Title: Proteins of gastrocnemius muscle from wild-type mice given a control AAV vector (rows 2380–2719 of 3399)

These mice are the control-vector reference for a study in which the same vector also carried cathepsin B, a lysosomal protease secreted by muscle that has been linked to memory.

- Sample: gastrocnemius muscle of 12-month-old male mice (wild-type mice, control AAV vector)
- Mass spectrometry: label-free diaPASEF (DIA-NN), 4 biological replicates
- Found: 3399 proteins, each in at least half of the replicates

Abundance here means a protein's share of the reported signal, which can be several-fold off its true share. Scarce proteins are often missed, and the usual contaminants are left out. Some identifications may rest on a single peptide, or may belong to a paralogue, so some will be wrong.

2380. Vps11 – Vacuolar protein sorting-associated protein 11 homolog	20 ppm, found in 3 of 4
2381. Cfb – Complement factor B	20 ppm
2382. Acly – ATP-citrate synthase	20 ppm
2383. Usp10 – Ubiquitin carboxyl-terminal hydrolase 10	20 ppm
2384. Hypk – Huntingtin-interacting protein K	20 ppm, found in 3 of 4
2385. Plaat3 – Phospholipase A and acyltransferase 3	20 ppm
2386. Mocs2 – Molybdopterin synthase catalytic subunit	20 ppm, found in 3 of 4
2387. Pkia – cAMP-dependent protein kinase inhibitor alpha	20 ppm
2388. Tex264 – Testis-expressed protein 264 homolog	20 ppm
2389. Stim2 – Stromal interaction molecule 2	20 ppm
2390. Nudt9 – ADP-ribose pyrophosphatase, mitochondrial	20 ppm
2391. Zng1 – Zinc-regulated GTPase metalloprotein activator 1	20 ppm
2392. Ppp2r5c – Serine/threonine-protein phosphatase 2A 56 kDa regulatory subunit gamma isoform	20 ppm, found in 3 of 4
2393. Plekhf1 – Pleckstrin homology domain-containing family F member 1	20 ppm
2394. Prrc1 – Protein PRRC1	20 ppm
2395. Cox17 – Cytochrome c oxidase copper chaperone	20 ppm
2396. Pnpla7 – Patatin-like phospholipase domain-containing protein 7	20 ppm
2397. Nmral1 – NmrA-like family domain-containing protein 1	20 ppm
2398. Gimap4 – GTPase IMAP family member 4	20 ppm
2399. Prkcd – Protein kinase C delta type	20 ppm
2400. Emc7 – Endoplasmic reticulum membrane protein complex subunit 7	20 ppm
2401. Mettl13 – eEF1A lysine and N-terminal methyltransferase	20 ppm
2402. Clec3b – Tetranectin	20 ppm
2403. Dhrs7 – Dehydrogenase/reductase SDR family member 7	20 ppm
2404. Dtd2 – D-aminoacyl-tRNA deacylase 2	19 ppm
2405. Cfi – Complement factor I	19 ppm, found in 3 of 4
2406. Mrpl1 – Large ribosomal subunit protein uL1m	19 ppm, found in 3 of 4
2407. Hax1 – HCLS1-associated protein X-1	19 ppm
2408. Map1b – Microtubule-associated protein 1B	19 ppm
2409. Lyz1 – Lysozyme C-1	19 ppm, found in 3 of 4
2410. Smad4 – Mothers against decapentaplegic homolog 4	19 ppm, found in 3 of 4
2411. Mrpl21 – Large ribosomal subunit protein bL21m	19 ppm
2412. Lmf2 – Lipase maturation factor 2	19 ppm
2413. Lims1 – LIM and senescent cell antigen-like-containing domain protein 1	19 ppm, found in 3 of 4
2414. Stx12 – Syntaxin-12	19 ppm
2415. Pigs – GPI-anchor transamidase component PIGS	19 ppm
2416. Sf3b1 – Splicing factor 3B subunit 1	19 ppm
2417. Serpina3m – Serine protease inhibitor A3M	19 ppm
2418. Entpd2 – Ectonucleoside triphosphate diphosphohydrolase 2	19 ppm
2419. Lrrc39 – Leucine-rich repeat-containing protein 39	19 ppm
2420. Prr3 – Proline-rich protein 3	19 ppm
2421. Timmdc1 – Complex I assembly factor TIMMDC1, mitochondrial	19 ppm
2422. Ganc – Neutral alpha-glucosidase C	19 ppm
2423. Nme3 – Nucleoside diphosphate kinase 3	19 ppm
2424. Dnajb12 – DnaJ homolog subfamily B member 12	19 ppm
2425. Mrps28 – Small ribosomal subunit protein bS1m	19 ppm
2426. Pf4 – Platelet factor 4	19 ppm, found in 3 of 4
2427. Lemd2 – LEM domain-containing protein 2	19 ppm
2428. Txndc9 – Thioredoxin domain-containing protein 9	19 ppm
2429. Eif2a – Eukaryotic translation initiation factor 2A	19 ppm
2430. Ythdf1 – YTH domain-containing family protein 1	19 ppm
2431. Eif2b2 – Translation initiation factor eIF2B subunit beta	19 ppm
2432. B3galnt2 – UDP-GalNAc:beta-1,3-N-acetylgalactosaminyltransferase 2	19 ppm
2433. Uba6 – Ubiquitin-like modifier-activating enzyme 6	19 ppm
2434. Tmem126b – Complex I assembly factor TMEM126B, mitochondrial	19 ppm
2435. Flot2 – Flotillin-2	19 ppm
2436. Clasp1 – CLIP-associating protein 1	19 ppm
2437. Fyco1 – FYVE and coiled-coil domain-containing protein 1	19 ppm
2438. Fbxw5 – F-box/WD repeat-containing protein 5	19 ppm, found in 3 of 4
2439. Myo1b – Unconventional myosin-Ib	19 ppm
2440. Nup107 – Nuclear pore complex protein Nup107	19 ppm
2441. Pef1 – Peflin	19 ppm
2442. Pon1 – Serum paraoxonase/arylesterase 1	19 ppm
2443. Sec23ip – SEC23-interacting protein	19 ppm
2444. Nup85 – Nuclear pore complex protein Nup85	19 ppm, found in 2 of 4
2445. Exoc5 – Exocyst complex component 5	19 ppm
2446. Ewsr1 – RNA-binding protein EWS	19 ppm
2447. mt-Nd3 – NADH-ubiquinone oxidoreductase chain 3	19 ppm, found in 3 of 4
2448. Dusp28 – Dual specificity phosphatase 28	19 ppm, found in 3 of 4
2449. Lrrc2 – Leucine-rich repeat-containing protein 2	19 ppm, found in 3 of 4
2450. Sri – Sorcin	19 ppm
2451. Ckap4 – Cytoskeleton-associated protein 4	19 ppm
2452. Ensa – Alpha-endosulfine	19 ppm
2453. Ctnnd1 – Catenin delta-1	19 ppm
2454. Crbn – Protein cereblon	18 ppm, found in 3 of 4
2455. Yap1 – Transcriptional coactivator YAP1	18 ppm, found in 3 of 4
2456. Slc26a6 – Solute carrier family 26 member 6	18 ppm, found in 3 of 4
2457. Gatb – Glutamyl-tRNA(Gln) amidotransferase subunit B, mitochondrial	18 ppm
2458. Slc29a1 – Equilibrative nucleoside transporter 1	18 ppm
2459. Pgrmc1 – Membrane-associated progesterone receptor component 1	18 ppm
2460. Mars2 – Methionine--tRNA ligase, mitochondrial	18 ppm
2461. Mapk9 – Mitogen-activated protein kinase 9	18 ppm
2462. As3mt – Arsenite methyltransferase	18 ppm
2463. Rabggtb – Geranylgeranyl transferase type-2 subunit beta	18 ppm
2464. Rufy3 – Protein RUFY3	18 ppm
2465. Fscn1 – Fascin	18 ppm
2466. Ggct – Gamma-glutamylcyclotransferase	18 ppm
2467. Ankrd28 – Serine/threonine-protein phosphatase 6 regulatory ankyrin repeat subunit A	18 ppm
2468. Hcfc1 – Host cell factor 1	18 ppm
2469. Pex14 – Peroxisomal membrane protein PEX14	18 ppm
2470. Smu1 – WD40 repeat-containing protein SMU1	18 ppm
2471. Zbtb20 – Zinc finger and BTB domain-containing protein 20	18 ppm
2472. Cnot1 – CCR4-NOT transcription complex subunit 1	18 ppm
2473. Tpbgl – Trophoblast glycoprotein-like	18 ppm
2474. Gosr2 – Golgi SNAP receptor complex member 2	18 ppm
2475. Bak1 – Bcl-2 homologous antagonist/killer	18 ppm
2476. Dpp4 – Dipeptidyl peptidase 4	18 ppm
2477. Mprip/Triobp – Myosin phosphatase Rho-interacting protein	18 ppm, found in 3 of 4
2478. Marchf5 – E3 ubiquitin-protein ligase MARCHF5	18 ppm
2479. Acot7 – Cytosolic acyl coenzyme A thioester hydrolase	18 ppm
2480. Hscb – Iron-sulfur cluster co-chaperone protein HscB	18 ppm
2481. Hexb – Beta-hexosaminidase subunit beta	18 ppm
2482. Atp6v0d1 – V-type proton ATPase subunit d 1	18 ppm
2483. Mpp1 – 55 kDa erythrocyte membrane protein	18 ppm
2484. Abi1 – Abl interactor 1	18 ppm, found in 3 of 4
2485. Ptma – Prothymosin alpha	18 ppm
2486. P33monox – Putative monooxygenase p33MONOX	18 ppm
2487. Nono – Non-POU domain-containing octamer-binding protein	18 ppm
2488. Slc43a1 – Large neutral amino acids transporter small subunit 3	18 ppm
2489. Abcb5 – ATP-binding cassette sub-family B member 5	18 ppm
2490. Prpf8 – Pre-mRNA-processing-splicing factor 8	18 ppm
2491. Timm29 – Mitochondrial import inner membrane translocase subunit Tim29	18 ppm
2492. Gnaq – Guanine nucleotide-binding protein G(q) subunit alpha	18 ppm
2493. Timm23 – Mitochondrial import inner membrane translocase subunit Tim23	18 ppm
2494. Prkg1 – cGMP-dependent protein kinase 1	18 ppm
2495. Ctsl – Procathepsin L	18 ppm
2496. Mrpl16 – Large ribosomal subunit protein uL16m	18 ppm
2497. Ptrh2 – Peptidyl-tRNA hydrolase 2, mitochondrial	18 ppm
2498. Cdc37 – Hsp90 co-chaperone Cdc37	18 ppm
2499. Fdx2 – Ferredoxin-2, mitochondrial	18 ppm
2500. Skt – Sickle tail protein	18 ppm
2501. Ermp1 – Endoplasmic reticulum metallopeptidase 1	18 ppm
2502. Afdn – Afadin	18 ppm
2503. Cpe – Carboxypeptidase E	18 ppm
2504. Xpo7 – Exportin-7	18 ppm
2505. Cd63 – CD63 antigen	18 ppm, found in 3 of 4
2506. Prpf19 – Pre-mRNA-processing factor 19	18 ppm
2507. Shoc2 – Leucine-rich repeat protein SHOC-2	17 ppm
2508. Isyna1 – Inositol-3-phosphate synthase 1	17 ppm
2509. Serac1 – Protein SERAC1	17 ppm
2510. Jup – Junction plakoglobin	17 ppm
2511. Prpsap1 – Phosphoribosyl pyrophosphate synthase-associated protein 1	17 ppm
2512. Amdhd2 – N-acetylglucosamine-6-phosphate deacetylase	17 ppm
2513. Ogfr – Opioid growth factor receptor	17 ppm
2514. Alg5 – Dolichyl-phosphate beta-glucosyltransferase	17 ppm
2515. Ppm1l – Protein phosphatase 1L	17 ppm
2516. B2m – Beta-2-microglobulin	17 ppm
2517. Hras – GTPase HRas	17 ppm
2518. Lpp – Lipoma-preferred partner homolog	17 ppm
2519. Eml4 – Echinoderm microtubule-associated protein-like 4	17 ppm, found in 3 of 4
2520. Polr2l – DNA-directed RNA polymerases I, II, and III subunit RPABC5	17 ppm
2521. Pecam1 – Platelet endothelial cell adhesion molecule	17 ppm
2522. Mapre2 – Microtubule-associated protein RP/EB family member 2	17 ppm
2523. Fdps – Farnesyl pyrophosphate synthase	17 ppm
2524. Wnk1 – Serine/threonine-protein kinase WNK1	17 ppm
2525. Snf8 – Vacuolar-sorting protein SNF8	17 ppm
2526. Magt1 – Dolichyl-diphosphooligosaccharide--protein glycosyltransferase subunit MAGT1	17 ppm
2527. Sf3b3 – Splicing factor 3B subunit 3	17 ppm
2528. Ccdc22 – Coiled-coil domain-containing protein 22	17 ppm
2529. Gatc – Glutamyl-tRNA(Gln) amidotransferase subunit C, mitochondrial	17 ppm, found in 3 of 4
2530. Lgals7 – Galectin-7	17 ppm, found in 2 of 4
2531. Niban1 – Protein Niban 1	17 ppm
2532. Rala – Ras-related protein Ral-A	17 ppm
2533. Rnmt – mRNA cap guanine-N(7) methyltransferase	17 ppm, found in 3 of 4
2534. Spta1/Sptan1 – Spectrin alpha chain, erythrocytic 1	17 ppm, found in 2 of 4
2535. Mfn2 – Mitofusin-2	17 ppm
2536. Cfh – Complement factor H	17 ppm
2537. Marcks – Myristoylated alanine-rich C-kinase substrate	17 ppm
2538. Upf2 – Regulator of nonsense transcripts 2	17 ppm
2539. Calm4 – Calmodulin-4	17 ppm
2540. Psmd10 – 26S proteasome non-ATPase regulatory subunit 10	17 ppm
2541. Mstn – Growth/differentiation factor 8	17 ppm
2542. Reep5 – Receptor expression-enhancing protein 5	17 ppm
2543. Stk24 – Serine/threonine-protein kinase 24	17 ppm
2544. Cilp – Cartilage intermediate layer protein 1	17 ppm
2545. Commd2 – COMM domain-containing protein 2	17 ppm
2546. Lrba – Lipopolysaccharide-responsive and beige-like anchor protein	17 ppm
2547. Tprg1l – Tumor protein p63-regulated gene 1-like protein	17 ppm
2548. Pex19 – Peroxisomal biogenesis factor 19	17 ppm
2549. Pctp – Phosphatidylcholine transfer protein	17 ppm, found in 3 of 4
2550. Eif2s2 – Eukaryotic translation initiation factor 2 subunit 2	17 ppm
2551. Tmed5 – Transmembrane emp24 domain-containing protein 5	17 ppm
2552. Adprs – ADP-ribosylhydrolase ARH3	17 ppm, found in 3 of 4
2553. Mrpl55 – Large ribosomal subunit protein mL55	17 ppm
2554. Mrpl51 – Large ribosomal subunit protein mL51	17 ppm
2555. Khk – Ketohexokinase	17 ppm, found in 3 of 4
2556. Coasy – Bifunctional coenzyme A synthase	17 ppm, found in 3 of 4
2557. Sbf1 – Myotubularin-related protein 5	17 ppm
2558. Iqgap1 – Ras GTPase-activating-like protein IQGAP1	17 ppm
2559. Wdr77 – Methylosome protein WDR77	17 ppm
2560. Capn7 – Calpain-7	17 ppm
2561. Podxl – Podocalyxin	17 ppm, found in 2 of 4
2562. Golga3 – Golgin subfamily A member 3	17 ppm
2563. Vmp1 – Vacuole membrane protein 1	17 ppm
2564. Mtmr1 – Phosphatidylinositol-3-phosphate phosphatase MTMR1	16 ppm
2565. Uap1 – UDP-N-acetylhexosamine pyrophosphorylase	16 ppm
2566. Naprt – Nicotinate phosphoribosyltransferase	16 ppm
2567. Sae1 – SUMO-activating enzyme subunit 1	16 ppm
2568. Ccny – Cyclin-Y	16 ppm
2569. Prkaa1/Prkaa2 – 5'-AMP-activated protein kinase catalytic subunit alpha-1	16 ppm
2570. Atp6v1f – V-type proton ATPase subunit F	16 ppm
2571. Mief2 – Mitochondrial dynamics protein MID49	16 ppm
2572. Afm – Afamin	16 ppm
2573. Mipep – Mitochondrial intermediate peptidase	16 ppm
2574. Anpep – Aminopeptidase N	16 ppm
2575. Aldh1l2/Aldh1l1 – Mitochondrial 10-formyltetrahydrofolate dehydrogenase	16 ppm, found in 3 of 4
2576. Ttc1 – Tetratricopeptide repeat protein 1	16 ppm
2577. Plin1 – Perilipin-1	16 ppm
2578. Arhgap1 – Rho GTPase-activating protein 1	16 ppm
2579. Cilp2 – Cartilage intermediate layer protein 2	16 ppm
2580. Dgkz – Diacylglycerol kinase zeta	16 ppm
2581. Gcn1 – Stalled ribosome sensor GCN1	16 ppm
2582. Trabd – TraB domain-containing protein	16 ppm, found in 3 of 4
2583. Arhgef10l – Rho guanine nucleotide exchange factor 10-like protein	16 ppm
2584. Fastkd2 – FAST kinase domain-containing protein 2, mitochondrial	16 ppm, found in 3 of 4
2585. Mast4 – Microtubule-associated serine/threonine-protein kinase 4	16 ppm
2586. Lman2l – VIP36-like protein	16 ppm
2587. Serpinf1 – Pigment epithelium-derived factor	16 ppm
2588. Mrps24 – Small ribosomal subunit protein uS3m	16 ppm, found in 3 of 4
2589. Odr4 – Protein odr-4 homolog	16 ppm
2590. Ca1 – Carbonic anhydrase 1	16 ppm
2591. Lpgat1 – Acyl-CoA:lysophosphatidylglycerol acyltransferase 1	16 ppm
2592. Atg5 – Autophagy protein 5	16 ppm
2593. Smtn – Smoothelin	16 ppm
2594. Mpdz – Multiple PDZ domain protein	16 ppm, found in 2 of 4
2595. Ugdh – UDP-glucose 6-dehydrogenase	16 ppm
2596. Tmco1 – Calcium load-activated calcium channel	16 ppm
2597. Atg3 – Ubiquitin-like-conjugating enzyme ATG3	16 ppm
2598. Dctn6 – Dynactin subunit 6	16 ppm, found in 3 of 4
2599. Dpep1 – Dipeptidase 1	16 ppm
2600. Snap29 – Synaptosomal-associated protein 29	16 ppm
2601. Scfd2 – Sec1 family domain-containing protein 2	16 ppm
2602. Arhgef1 – Rho guanine nucleotide exchange factor 1	16 ppm
2603. Dnaja1 – DnaJ homolog subfamily A member 1	16 ppm
2604. Sbds – Ribosome maturation protein SBDS	16 ppm
2605. Snrpg – Small nuclear ribonucleoprotein G	16 ppm
2606. Hnrnpll – Heterogeneous nuclear ribonucleoprotein L-like	16 ppm
2607. Mrps17 – Small ribosomal subunit protein uS17m	16 ppm, found in 3 of 4
2608. Mia3 – Transport and Golgi organization protein 1 homolog	16 ppm
2609. Rps26 – Small ribosomal subunit protein eS26	16 ppm, found in 3 of 4
2610. Eif4g3 – Eukaryotic translation initiation factor 4 gamma 3	16 ppm
2611. Gabarapl2 – Gamma-aminobutyric acid receptor-associated protein-like 2	16 ppm
2612. Ccdc88a – Girdin	16 ppm, found in 3 of 4
2613. Ppp6r3 – Serine/threonine-protein phosphatase 6 regulatory subunit 3	16 ppm
2614. Tra2a – Transformer-2 protein homolog alpha	16 ppm
2615. Abcf3 – ATP-binding cassette sub-family F member 3	16 ppm
2616. Igf2r – Cation-independent mannose-6-phosphate receptor	16 ppm
2617. Fubp1 – Far upstream element-binding protein 1	16 ppm
2618. S100a1 – Protein S100-A1	16 ppm, found in 3 of 4
2619. Card19 – Caspase recruitment domain-containing protein 19	16 ppm
2620. Tpr – Nucleoprotein TPR	16 ppm
2621. Htatsf1 – 17S U2 SnRNP complex component HTATSF1	16 ppm
2622. Lias – Lipoyl synthase, mitochondrial	16 ppm
2623. Kpna1 – Importin subunit alpha-5	16 ppm
2624. Zer1 – Protein zer-1 homolog	15 ppm
2625. Adhfe1 – Hydroxyacid-oxoacid transhydrogenase, mitochondrial	15 ppm
2626. Cdc23 – Cell division cycle protein 23 homolog	15 ppm
2627. Mast2/Mast1 – Microtubule-associated serine/threonine-protein kinase 2	15 ppm, found in 3 of 4
2628. Pcnp – PEST proteolytic signal-containing nuclear protein	15 ppm, found in 3 of 4
2629. Adpgk – ADP-dependent glucokinase	15 ppm
2630. Apoh – Beta-2-glycoprotein 1	15 ppm, found in 3 of 4
2631. Ccdc25 – Coiled-coil domain-containing protein 25	15 ppm
2632. Ndufaf1 – Complex I intermediate-associated protein 30, mitochondrial	15 ppm, found in 3 of 4
2633. Commd3 – COMM domain-containing protein 3	15 ppm
2634. Sh3kbp1 – SH3 domain-containing kinase-binding protein 1	15 ppm
2635. Serpine2 – Glia-derived nexin	15 ppm
2636. Thap4 – Peroxynitrite isomerase THAP4	15 ppm
2637. Pla2g7 – Platelet-activating factor acetylhydrolase	15 ppm
2638. Colgalt1 – Procollagen galactosyltransferase 1	15 ppm
2639. Septin9 – Septin-9	15 ppm
2640. Psmd9 – 26S proteasome non-ATPase regulatory subunit 9	15 ppm
2641. Slmap – Sarcolemmal membrane-associated protein	15 ppm
2642. Pcp4l1 – Purkinje cell protein 4-like protein 1	15 ppm
2643. Ptcd3 – Small ribosomal subunit protein mS39	15 ppm
2644. Vps13a – Intermembrane lipid transfer protein VPS13A	15 ppm
2645. Dhx15 – ATP-dependent RNA helicase DHX15	15 ppm
2646. Ube2f – NEDD8-conjugating enzyme UBE2F	15 ppm
2647. Tbcel – Tubulin-specific chaperone cofactor E-like protein	15 ppm
2648. Ssb – Lupus La protein homolog	15 ppm
2649. Osbpl9 – Oxysterol-binding protein-related protein 9	15 ppm
2650. Tnpo1 – Transportin-1	15 ppm
2651. Eea1 – Early endosome antigen 1	15 ppm
2652. Prnp – Major prion protein	15 ppm
2653. Fah – Fumarylacetoacetase	15 ppm, found in 3 of 4
2654. Pxmp2 – Peroxisomal membrane protein 2	15 ppm
2655. Atp6v1d – V-type proton ATPase subunit D	15 ppm
2656. H2-Q10 – H-2 class I histocompatibility antigen, Q10 alpha chain	15 ppm, found in 3 of 4
2657. Runx1 – Runt-related transcription factor 1	15 ppm, found in 3 of 4
2658. Ubl3 – Ubiquitin-like protein 3	15 ppm
2659. Ncam1 – Neural cell adhesion molecule 1	15 ppm
2660. Srsf6/Srsf4 – Serine/arginine-rich splicing factor 6	15 ppm
2661. Il1rap – Interleukin-1 receptor accessory protein	15 ppm
2662. Kctd12 – BTB/POZ domain-containing protein KCTD12	15 ppm
2663. Alg14 – UDP-N-acetylglucosamine transferase subunit ALG14	15 ppm
2664. Tm9sf3 – Transmembrane 9 superfamily member 3	15 ppm
2665. Trim28 – Transcription intermediary factor 1-beta	15 ppm
2666. Tmem70 – Transmembrane protein 70, mitochondrial	15 ppm, found in 3 of 4
2667. Mrpl28 – Large ribosomal subunit protein bL28m	15 ppm
2668. Cacng6 – Voltage-dependent calcium channel gamma-6 subunit	15 ppm, found in 2 of 4
2669. Mrps14 – Small ribosomal subunit protein uS14m	15 ppm, found in 3 of 4
2670. Wipi1 – WD repeat domain phosphoinositide-interacting protein 1	15 ppm
2671. Nagk – N-acetyl-D-glucosamine kinase	15 ppm, found in 3 of 4
2672. Eps15l1 – Epidermal growth factor receptor substrate 15-like 1	15 ppm
2673. Fmo5 – Flavin-containing monooxygenase 5	15 ppm
2674. Tnpo3 – Transportin-3	15 ppm
2675. Eny2 – Transcription and mRNA export factor ENY2	15 ppm
2676. Vrk3 – Serine/threonine-protein kinase VRK3	15 ppm
2677. Styxl2 – Serine/threonine/tyrosine-interacting-like protein 2	15 ppm
2678. Ntpcr – Cancer-related nucleoside-triphosphatase homolog	15 ppm
2679. Bsdc1 – BSD domain-containing protein 1	15 ppm
2680. Rrbp1 – Ribosome-binding protein 1	15 ppm
2681. Mtx1 – Metaxin-1	15 ppm
2682. Atp6v1c1 – V-type proton ATPase subunit C 1	15 ppm, found in 3 of 4
2683. Aars2 – Alanine--tRNA ligase, mitochondrial	15 ppm
2684. Plcd1 – 1-phosphatidylinositol 4,5-bisphosphate phosphodiesterase delta-1	15 ppm
2685. Snrnp200 – U5 small nuclear ribonucleoprotein 200 kDa helicase	15 ppm
2686. Snx9 – Sorting nexin-9	15 ppm
2687. Endod1 – Endonuclease domain-containing 1 protein	15 ppm
2688. Vps16 – Vacuolar protein sorting-associated protein 16 homolog	15 ppm
2689. Ano6 – Anoctamin-6	15 ppm, found in 3 of 4
2690. Ppm1f – Protein phosphatase 1F	15 ppm
2691. Nup98 – Nuclear pore complex protein Nup98-Nup96	15 ppm, found in 3 of 4
2692. Itgb4 – Integrin beta-4	15 ppm
2693. Edc4 – Enhancer of mRNA-decapping protein 4	15 ppm
2694. Lpl – Lipoprotein lipase	15 ppm
2695. Taok1 – Serine/threonine-protein kinase TAO1	15 ppm
2696. Slc25a1 – Tricarboxylate transport protein, mitochondrial	15 ppm
2697. Erh – Enhancer of rudimentary homolog	15 ppm
2698. Slc27a4 – Long-chain fatty acid transport protein 4	14 ppm
2699. Sh3bgrl – Adapter Sh3bgrl	14 ppm
2700. Mycbp – c-Myc-binding protein	14 ppm
2701. Dnph1 – 5-hydroxymethyl-dUMP N-hydrolase	14 ppm, found in 3 of 4
2702. Hip1 – Huntingtin-interacting protein 1	14 ppm, found in 3 of 4
2703. Cyp20a1 – Cytochrome P450 20A1	14 ppm, found in 3 of 4
2704. Mtor – Serine/threonine-protein kinase mTOR	14 ppm
2705. Tdrkh – Tudor and KH domain-containing protein	14 ppm
2706. Entpd1 – Ectonucleoside triphosphate diphosphohydrolase 1	14 ppm
2707. Shmt2 – Serine hydroxymethyltransferase, mitochondrial	14 ppm
2708. Cryl1 – Lambda-crystallin homolog	14 ppm
2709. Oard1 – ADP-ribose glycohydrolase OARD1	14 ppm
2710. Gtdc1 – tRNA-queuosine alpha-mannosyltransferase	14 ppm
2711. Nup35 – Nucleoporin NUP35	14 ppm
2712. Lmod1 – Leiomodin-1	14 ppm
2713. Alg9 – Alpha-1,2-mannosyltransferase ALG9	14 ppm
2714. Arfgap1 – ADP-ribosylation factor GTPase-activating protein 1	14 ppm
2715. Plpp3 – Phospholipid phosphatase 3	14 ppm, found in 3 of 4
2716. Sec16a – Protein transport protein Sec16A	14 ppm, found in 3 of 4
2717. Abcc4 – ATP-binding cassette sub-family C member 4	14 ppm
2718. Pla2g4e – Cytosolic phospholipase A2 epsilon	14 ppm
2719. Gmfb – Glia maturation factor beta	14 ppm